**Proteins co-purifying with human CCT4 translated alone in rabbit reticulocyte lysate**

CCT (TRiC) is a cytosolic chaperonin built from eight different subunits; subunits that fail to assemble into its rings are degraded. TwinStrep-tagged human CCT4 was translated in rabbit reticulocyte lysate, purified on StrepTactin under native conditions and compared with mock translations. Rabbit proteins are reported under the names of their human counterparts.

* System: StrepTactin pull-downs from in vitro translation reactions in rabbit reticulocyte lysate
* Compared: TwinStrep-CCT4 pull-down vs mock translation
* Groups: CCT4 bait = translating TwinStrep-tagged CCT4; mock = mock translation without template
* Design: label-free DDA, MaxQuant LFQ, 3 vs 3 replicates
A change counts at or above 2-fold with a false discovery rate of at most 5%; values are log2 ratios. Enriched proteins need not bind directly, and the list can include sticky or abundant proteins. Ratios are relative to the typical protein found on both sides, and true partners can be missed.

Of 139 proteins compared, 24 were enriched.

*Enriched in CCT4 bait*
* CCT4 [P50991]	+12.8, 3/3 agree, q=3e-15
* CCT2 [P78371]	+3.4, 3/3 agree, q=0.003
* CAD [P27708]	+3.1, 3/3 agree, q=7e-09
* TCP1 [P17987]	+1.8, 3/3 agree, q=0.003
* RPL6 [Q02878]	+1.7, 3/3 agree, q=5e-05
* RPL15 [P61313]	+1.5, 3/3 agree, q=0.003
* RPS18 [P62269]	+1.3, 3/3 agree, q=5e-05
* RPL7 [P18124]	+1.2, 3/3 agree, q=0.0003
* RPS13 [P62277]	+1.1, 3/3 agree, q=0.004
* RPS8 [P62241]	+1.0, 3/3 agree, q=0.02

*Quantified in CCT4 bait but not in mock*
* ZNRD2 [O60232]	3/3 replicates
* CCT5 [P48643]	3/3 replicates
* HERC2 [O95714]	3/3 replicates
* RPLP2 [P05387]	3/3 replicates
* RPL8 [P62917]	3/3 replicates
* RPL23A [P62750]	3/3 replicates
* RPL21 [P46778]	3/3 replicates
* RPL4 [P36578]	3/3 replicates
* RPS9 [P46781]	3/3 replicates
* RPS14 [P62263]	3/3 replicates
* RPL14 [P50914]	3/3 replicates
* RPL10A [P62906]	3/3 replicates
* PSMA6 [P60900]	3/3 replicates
* RPS4X [P62701]	3/3 replicates

The ubiquitin ligase HERC2 and its adaptor ZNRD2 were detected only with the bait. Many ribosomal proteins from both subunits are also enriched, likely reflecting nascent or newly released chains still associated with ribosomes in the lysate.